Title: Homo sapiens K7ESF4 (Uncharacterized protein)

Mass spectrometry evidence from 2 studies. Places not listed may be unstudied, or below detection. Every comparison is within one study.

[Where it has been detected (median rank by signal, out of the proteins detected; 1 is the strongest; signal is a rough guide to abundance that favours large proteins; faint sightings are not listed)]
* ACH-3P cells [#360 of 2600 (1 study)]
* A549 cells (Homo sapiens with Severe acute respiratory syndrome coronavirus 2) [#2800 of 4500 (1 study)]
* Caco-2 cells (Homo sapiens with Severe acute respiratory syndrome coronavirus 2) [#3300 of 4900 (1 study)]